A0A0D9QUX4, Protein kinase domain-containing protein in Chlorocebus sabaeus

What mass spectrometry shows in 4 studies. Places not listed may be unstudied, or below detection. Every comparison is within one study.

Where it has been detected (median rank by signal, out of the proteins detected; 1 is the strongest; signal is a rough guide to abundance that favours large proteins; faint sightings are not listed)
• Vero E6 cells (Chlorocebus sabaeus with Severe acute respiratory syndrome coronavirus 2)	no. 760 of 4400 (3 studies, 550 to 3100)
• COS-7 cells	no. 1500 of 7900 (1 study)
• Vero E6 cells	no. 1900 of 5100 (2 studies, 810 to 3000)